Oxaloacetate carrier (RHTO_00349), Rhodotorula toruloides

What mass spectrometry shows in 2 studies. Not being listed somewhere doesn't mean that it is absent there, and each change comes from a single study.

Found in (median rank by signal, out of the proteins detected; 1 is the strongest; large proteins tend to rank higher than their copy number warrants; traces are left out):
  cultured cells; rank 1100 of 3000 (2 studies, 790 to 1500)

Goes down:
  Rhodotorula toruloides cells grown on xylose in batch bioreactors; 120 h stationary phase vs 48 h exponential phase: 2-fold (n=3)
  Rhodotorula toruloides cells grown on xylose in batch bioreactors; 168 h late stationary phase vs 48 h exponential phase: 2.7-fold (n=3)